== Chlorocebus sabaeus DUT Deoxyuridine triphosphatase ==

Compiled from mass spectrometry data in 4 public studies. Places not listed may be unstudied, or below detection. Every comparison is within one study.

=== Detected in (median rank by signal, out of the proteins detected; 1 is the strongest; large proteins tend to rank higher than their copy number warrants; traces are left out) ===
* COS-7 cells; rank 830 of 7900 (1 study)
* Vero E6 cells (Chlorocebus sabaeus with Severe acute respiratory syndrome coronavirus 2); rank 2000 of 3400 (2 studies, 1300 to 2700)
* Vero E6 cells; rank 3100 of 5100 (2 studies, 2500 to 3700)

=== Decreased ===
* SARS-CoV-2 infection (24 h) vs mock — Vero E6 African green monkey kidney cells — 1.5-fold (n=3)